== PF3D7_1406100, Tubby domain-containing protein, putative, Plasmodium falciparum ==

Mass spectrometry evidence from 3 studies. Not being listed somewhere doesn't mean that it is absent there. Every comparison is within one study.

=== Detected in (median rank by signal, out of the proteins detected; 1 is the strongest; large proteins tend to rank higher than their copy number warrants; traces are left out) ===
- cultured cells [rank 1700 of 4100 (1 study)]
- stage V gametocytes [rank 1500 of 2300 (1 study)]
- asexual blood stage (Plasmodium falciparum with Homo sapiens) [rank 3200 of 5900 (1 study)]
- gametocytes [rank 2800 of 4300 (1 study)]